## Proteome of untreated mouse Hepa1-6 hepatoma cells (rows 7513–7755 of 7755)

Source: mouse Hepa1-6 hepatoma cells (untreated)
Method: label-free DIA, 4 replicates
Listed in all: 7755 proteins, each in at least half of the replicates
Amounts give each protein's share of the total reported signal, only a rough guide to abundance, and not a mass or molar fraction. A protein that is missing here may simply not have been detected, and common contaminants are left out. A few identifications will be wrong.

symbol	protein	abundance (ppm)	found in
Pacs2	Phosphofurin acidic cluster sorting protein 2	0.087	4/4
Slc35c2	Solute carrier family 35 member C2	0.087	3/4
Poc1a	POC1 centriolar protein homolog A	0.086	4/4
Spice1	Spindle and centriole-associated protein 1	0.085	4/4
Tlr4	Toll-like receptor 4	0.083	4/4
Slc25a33	Solute carrier family 25 member 33	0.083	4/4
Selenoh	Selenoprotein H	0.083	4/4
Pold4	DNA polymerase delta subunit 4	0.082	4/4
Sh3tc2	SH3 domain and tetratricopeptide repeat-containing protein 2	0.08	4/4
Alms1	Centrosome-associated protein ALMS1	0.079	4/4
Stard7	StAR-related lipid transfer protein 7, mitochondrial	0.079	4/4
Lcorl	Ligand-dependent nuclear receptor corepressor-like protein	0.079	4/4
Dlg4	Disks large homolog 4	0.078	3/4
Grtp1	Growth hormone-regulated TBC protein 1	0.078	4/4
Dolk	Dolichol kinase	0.078	4/4
Pank1	Pantothenate kinase 1	0.077	4/4
Fahd2a	Oxaloacetate tautomerase Fahd2a, mitochondrial	0.077	4/4
Ston2	Stonin-2	0.075	4/4
Tmem267	Transmembrane protein 267	0.074	4/4
Coq8a	Atypical kinase COQ8A, mitochondrial	0.073	3/4
Erfe	Erythroferrone	0.073	3/4
Agtpbp1	Cytosolic carboxypeptidase 1	0.073	4/4
E2f3	Transcription factor E2F3	0.071	4/4
Rnf220	E3 ubiquitin-protein ligase Rnf220	0.071	3/4
Psd4	PH and SEC7 domain-containing protein 4	0.07	4/4
Rnpepl1	Aminopeptidase RNPEPL1	0.07	3/4
Mospd1	Motile sperm domain-containing protein 1	0.07	4/4
Dok1	Docking protein 1	0.068	4/4
N4bp3	NEDD4-binding protein 3	0.068	4/4
Homer1	Homer protein homolog 1	0.068	4/4
Rab27b	Ras-related protein Rab-27B	0.065	2/4
Slc38a4	Sodium-coupled neutral amino acid transporter 4	0.065	3/4
Styx	Serine/threonine/tyrosine-interacting protein	0.065	3/4
Slc4a8	Electroneutral sodium bicarbonate exchanger 1	0.064	4/4
Kmt2b	Histone-lysine N-methyltransferase 2B	0.063	4/4
Atg14	Beclin 1-associated autophagy-related key regulator	0.063	3/4
Wsb2	WD repeat and SOCS box-containing protein 2	0.062	4/4
Mettl8	tRNA N(3)-cytidine methyltransferase METTL8, mitochondrial	0.061	4/4
Mtfr2	Mitochondrial fission regulator 2	0.06	4/4
Whamm	WASP homolog-associated protein with actin, membranes and microtubules	0.06	3/4
Sapcd2	Suppressor APC domain-containing protein 2	0.059	4/4
Q9D2X8	Uncharacterized protein C8orf76 homolog	0.059	4/4
Mex3c	RNA-binding E3 ubiquitin-protein ligase MEX3C	0.058	4/4
Irf9	Interferon regulatory factor 9	0.058	4/4
Smim11	Small integral membrane protein 11	0.058	4/4
Chn2	Beta-chimaerin	0.058	4/4
Mapkapk5	MAP kinase-activated protein kinase 5	0.058	4/4
Noct	Nocturnin	0.057	4/4
B3galnt2	UDP-GalNAc:beta-1,3-N-acetylgalactosaminyltransferase 2	0.056	2/4
Serpine2	Glia-derived nexin	0.056	2/4
Igtp	Immunity-related GTPase family M protein 3	0.055	4/4
Mynn	Myoneurin	0.055	3/4
Ccdc80	Coiled-coil domain-containing protein 80	0.055	4/4
Dctd	Deoxycytidylate deaminase	0.054	4/4
Pla1a	Phospholipase A1 member A	0.054	4/4
Tle4	Transducin-like enhancer protein 4	0.054	3/4
Dram2	DNA damage-regulated autophagy modulator protein 2	0.053	4/4
Zfp646	Zinc finger protein 646	0.053	4/4
Gnptg	N-acetylglucosamine-1-phosphotransferase subunit gamma	0.053	2/4
Rbm43	RNA-binding protein 43	0.053	4/4
Fhl1	Four and a half LIM domains protein 1	0.052	4/4
Nat8f1	N-acetyltransferase 8F1	0.052	3/4
Pfkfb4	6-phosphofructo-2-kinase/fructose-2,6-bisphosphatase 4	0.051	2/4
Q9CR55	UPF0547 protein C16orf87 homolog	0.051	3/4
Ppm1h	Protein phosphatase 1H	0.051	4/4
Ccdc136	Coiled-coil domain-containing protein 136	0.05	4/4
Ccnl2	Cyclin-L2	0.05	4/4
Yipf6	Protein YIPF6	0.049	4/4
Cep104	Centrosomal protein of 104 kDa	0.049	3/4
Ier3	Radiation-inducible immediate-early gene IEX-1	0.049	4/4
Smad5	Mothers against decapentaplegic homolog 5	0.048	4/4
Sharpin	Sharpin	0.048	4/4
Wdr90	WD repeat-containing protein 90	0.048	4/4
Pdgfa	Platelet-derived growth factor subunit A	0.047	4/4
Pus3	tRNA pseudouridine(38/39) synthase	0.047	4/4
Clcn4	H(+)/Cl(-) exchange transporter 4	0.046	4/4
Rnf217	E3 ubiquitin-protein ligase RNF217	0.046	3/4
Dnase1l1	Deoxyribonuclease-1-like 1	0.045	3/4
Q9CYS6	Uncharacterized protein C2orf72 homolog	0.044	4/4
Camk2n1	Calcium/calmodulin-dependent protein kinase II inhibitor 1	0.044	2/4
Mettl17	Ribosome assembly protein METTL17, mitochondrial	0.044	4/4
Msl3	MSL complex subunit 3	0.044	4/4
Fam222b	Protein FAM222B	0.043	4/4
Q8R092	Protein C1orf43 homolog	0.041	4/4
Arrdc4	Arrestin domain-containing protein 4	0.041	4/4
Ankrd16	Ankyrin repeat domain-containing protein 16	0.041	4/4
Mier1	Mesoderm induction early response protein 1	0.041	4/4
Aspa	Aspartoacylase	0.04	4/4
Trpt1	tRNA 2'-phosphotransferase 1	0.04	4/4
Rnf8	E3 ubiquitin-protein ligase RNF8	0.039	4/4
Rapgef3	Rap guanine nucleotide exchange factor 3	0.038	4/4
Mospd3	Motile sperm domain-containing protein 3	0.038	4/4
Ccdc85b	Coiled-coil domain-containing protein 85B	0.038	4/4
Zranb1	Ubiquitin thioesterase Zranb1	0.037	2/4
Gbp3	Guanylate-binding protein 3	0.037	4/4
Rab30	Ras-related protein Rab-30	0.037	4/4
Arap2	Arf-GAP with Rho-GAP domain, ANK repeat and PH domain-containing protein 2	0.037	4/4
Abcg1	ATP-binding cassette sub-family G member 1	0.036	4/4
Wdr53	WD repeat-containing protein 53	0.036	4/4
Entr1	Endosome-associated-trafficking regulator 1	0.036	2/4
Cuedc1	CUE domain-containing protein 1	0.036	4/4
Rhbdd3	Rhomboid domain-containing protein 3	0.036	4/4
Slc27a1	Long-chain fatty acid transport protein 1	0.035	4/4
Spata2	Spermatogenesis-associated protein 2	0.035	4/4
Sh3d21	SH3 domain-containing protein 21	0.035	4/4
Ush1c	Harmonin	0.035	4/4
Haghl	Hydroxyacylglutathione hydrolase-like protein	0.035	4/4
Tmprss2	Transmembrane protease serine 2	0.035	4/4
Ccdc85c	Coiled-coil domain-containing protein 85C	0.034	3/4
Spin4	Spindlin-4	0.033	3/4
Myc	Myc proto-oncogene protein	0.033	4/4
Sirt4	NAD-dependent protein lipoamidase sirtuin-4, mitochondrial	0.032	3/4
Znf280d	Zinc finger protein 280D	0.032	4/4
Mylk	Myosin light chain kinase, smooth muscle	0.032	4/4
Nckap5l	Nck-associated protein 5-like	0.032	4/4
Nek8	Serine/threonine-protein kinase Nek8	0.031	4/4
Galnt10	Polypeptide N-acetylgalactosaminyltransferase 10	0.031	3/4
Chrnb1	Acetylcholine receptor subunit beta	0.031	2/4
Igsf9	Protein turtle homolog A	0.031	3/4
Znf608	Zinc finger protein 608	0.031	4/4
Rgl2	Ral guanine nucleotide dissociation stimulator-like 2	0.03	3/4
Shc2	SHC-transforming protein 2	0.029	3/4
Aste1	Single-strand DNA endonuclease ASTE1	0.029	4/4
Ptk2b	Protein-tyrosine kinase 2-beta	0.028	3/4
Aldh3b1	Aldehyde dehydrogenase family 3 member B1	0.028	4/4
Phf20	PHD finger protein 20	0.028	4/4
Pbx2	Pre-B-cell leukemia transcription factor 2	0.027	4/4
Atg16l2	Protein Atg16l2	0.027	4/4
Kif18a	Kinesin-like protein KIF18A	0.026	2/4
Gk	Glycerol kinase	0.026	4/4
C1rl	Complement C1r subcomponent-like protein	0.025	4/4
Setd5	Histone-lysine N-methyltransferase SETD5	0.025	4/4
Tcf3	Transcription factor E2-alpha	0.025	4/4
Adap2	Arf-GAP with dual PH domain-containing protein 2	0.025	3/4
Nfe2l1	Endoplasmic reticulum membrane sensor NFE2L1	0.024	4/4
Q8BWG4	Uncharacterized protein KIAA1755 homolog	0.024	4/4
MNCb-2990	Uncharacterized protein C14orf119 homolog	0.024	4/4
Pabir1	P2R1A-PPP2R2A-interacting phosphatase regulator 1	0.024	4/4
Fam111a	Serine protease FAM111A	0.024	4/4
Slco1b2	Solute carrier organic anion transporter family member 1B2	0.023	4/4
Adcy1	Adenylate cyclase type 1	0.023	4/4
Eps8	Epidermal growth factor receptor kinase substrate 8	0.022	3/4
Gpbp1l1	Vasculin-like protein 1	0.022	4/4
Prdm15	PR domain zinc finger protein 15	0.022	4/4
Ung	Uracil-DNA glycosylase	0.022	3/4
Snx19	Sorting nexin-19	0.022	4/4
St3gal5	Lactosylceramide alpha-2,3-sialyltransferase	0.022	4/4
Slc36a1	Proton-coupled amino acid transporter 1	0.021	4/4
Zfyve27	Protrudin	0.021	4/4
Ppp1r13b	Apoptosis-stimulating of p53 protein 1	0.021	4/4
Nus1	Dehydrodolichyl diphosphate synthase complex subunit Nus1	0.021	4/4
Kdm8	Bifunctional peptidase and arginyl-hydroxylase JMJD5	0.02	4/4
Slc5a3	Sodium/myo-inositol cotransporter	0.02	3/4
Anpep	Aminopeptidase N	0.02	3/4
Plekhg2	Pleckstrin homology domain-containing family G member 2	0.02	4/4
Dgkh	Diacylglycerol kinase eta	0.02	3/4
Hmgn2	Non-histone chromosomal protein HMG-17	0.02	3/4
Camkk1	Calcium/calmodulin-dependent protein kinase kinase 1	0.02	4/4
Snrk	SNF-related serine/threonine-protein kinase	0.019	4/4
Inpp5e	Phosphatidylinositol polyphosphate 5-phosphatase type IV	0.019	4/4
Caprin2	Caprin-2	0.019	3/4
Rfx7	DNA-binding protein RFX7	0.019	2/4
Irak2	Interleukin-1 receptor-associated kinase-like 2	0.019	4/4
Zbtb33	Transcriptional regulator Kaiso	0.019	4/4
Mcm8	DNA helicase MCM8	0.018	3/4
Arhgap42	Rho GTPase-activating protein 42	0.018	4/4
Bin3	Bridging integrator 3	0.018	4/4
Lrrcc1	Leucine-rich repeat and coiled-coil domain-containing protein 1	0.018	4/4
Cenpo	Centromere protein O	0.018	4/4
Sema6a	Semaphorin-6A	0.017	3/4
Gpank1	G patch domain and ankyrin repeat-containing protein 1	0.017	3/4
Fbxo33	F-box only protein 33	0.017	4/4
Pde7a	High affinity 3',5'-cyclic-AMP phosphodiesterase 7A	0.017	3/4
Elovl2	Very long chain fatty acid elongase 2	0.017	3/4
Aldh1l1	Cytosolic 10-formyltetrahydrofolate dehydrogenase	0.016	3/4
Smarcd3	SWI/SNF-related matrix-associated actin-dependent regulator of chromatin subfamily D member 3	0.016	2/4
Pot1	Protection of telomeres protein 1	0.016	3/4
Mettl15	12S rRNA N(4)-cytidine methyltransferase METTL15	0.016	3/4
Cntnap1	Contactin-associated protein 1	0.016	4/4
Hes1	Transcription factor HES-1	0.015	4/4
Cox18	Cytochrome c oxidase assembly protein COX18, mitochondrial	0.015	4/4
Tmem134	Transmembrane protein 134	0.015	4/4
Q8BGN9	Required for drug-induced death protein 1	0.014	4/4
Ephb6	Ephrin type-B receptor 6	0.014	4/4
Sema4a	Semaphorin-4A	0.014	4/4
Cpn1	Carboxypeptidase N catalytic chain	0.014	2/4
Msl2	E3 ubiquitin-protein ligase MSL2	0.013	3/4
Fgfr2	Fibroblast growth factor receptor 2	0.013	4/4
Slc38a9	Neutral amino acid transporter 9	0.013	4/4
Plpp6	Polyisoprenoid diphosphate/phosphate phosphohydrolase PLPP6	0.013	3/4
Togaram1	TOG array regulator of axonemal microtubules protein 1	0.012	4/4
Tatdn3	Putative deoxyribonuclease TATDN3	0.012	3/4
Rfx5	DNA-binding protein Rfx5	0.012	4/4
Foxj3	Forkhead box protein J3	0.012	4/4
Vasn	Vasorin	0.012	2/4
Jade1	Protein Jade-1	0.011	4/4
Irf8	Interferon regulatory factor 8	0.011	4/4
Shroom1	Protein Shroom1	0.011	4/4
Dnajc12	DnaJ homolog subfamily C member 12	0.011	3/4
Rasgef1b	Ras-GEF domain-containing family member 1B	0.011	4/4
Map4k1	Mitogen-activated protein kinase kinase kinase kinase 1	0.01	4/4
Mras	Ras-related protein M-Ras	0.0098	2/4
Btrc	F-box/WD repeat-containing protein 1A	0.0098	3/4
Krt19	Keratin, type I cytoskeletal 19	0.0094	3/4
Phc1	Polyhomeotic-like protein 1	0.0093	4/4
Znf532	Zinc finger protein 532	0.009	4/4
Armc5	Armadillo repeat-containing protein 5	0.0085	4/4
Sh3yl1	SH3 domain-containing YSC84-like protein 1	0.0083	4/4
Snx25	Sorting nexin-25	0.008	2/4
Dnmbp	Dynamin-binding protein	0.0079	4/4
Tasp1	Threonine aspartase 1	0.0078	4/4
Rab11fip2	Rab11 family-interacting protein 2	0.0075	2/4
Id2	DNA-binding protein inhibitor ID-2	0.0074	3/4
Mybl2	Myb-related protein B	0.0068	3/4
Nprl2	GATOR1 complex protein NPRL2	0.0068	2/4
Satb2	DNA-binding protein SATB2	0.0065	3/4
Gnb1l	Guanine nucleotide-binding protein subunit beta-like protein 1	0.006	3/4
Rgn	Regucalcin	0.0059	2/4
Mmachc	Cyanocobalamin reductase / alkylcobalamin dealkylase	0.0058	2/4
Fmo5	Flavin-containing monooxygenase 5	0.0052	2/4
Sp100	Nuclear autoantigen Sp-100	0.005	3/4
Ipp	Actin-binding protein IPP	0.005	2/4
Ier5	Immediate early response gene 5 protein	0.0049	4/4
Dqx1	ATP-dependent RNA helicase homolog DQX1	0.0047	2/4
Fgd4	FYVE, RhoGEF and PH domain-containing protein 4	0.0046	2/4
Mocs3	Adenylyltransferase and sulfurtransferase MOCS3	0.0043	3/4
Lins1	Protein Lines homolog 1	0.0039	3/4
Rcor2	REST corepressor 2	0.0037	2/4
Arhgef19	Rho guanine nucleotide exchange factor 19	0.0036	2/4
Exo1	Exonuclease 1	0.0036	4/4
Slc22a4	Solute carrier family 22 member 4	0.0035	2/4
Med13l	Mediator of RNA polymerase II transcription subunit 13-like	0.0031	3/4
Phospho1	Phosphoethanolamine/phosphocholine phosphatase	0.0028	2/4
Eme2	Structure-specific endonuclease subunit EME2	0.0028	2/4
E2f6	Transcription factor E2F6	0.0028	2/4
Rpgrip1l	Protein fantom	0.0025	2/4
Fam221a	Protein FAM221A	0.0024	2/4
Pitpnm2	Membrane-associated phosphatidylinositol transfer protein 2	0.0024	2/4
Mthfr	Methylenetetrahydrofolate reductase (NADPH)	0.0022	2/4
Atp6v0d2	V-type proton ATPase subunit d 2	0.0019	2/4
Usp21	Ubiquitin carboxyl-terminal hydrolase 21	0.0018	2/4
Slc25a23	Mitochondrial adenyl nucleotide antiporter SLC25A23	0.0017	2/4
Q3UJC8	Uncharacterized protein C5orf34 homolog	0.0011	2/4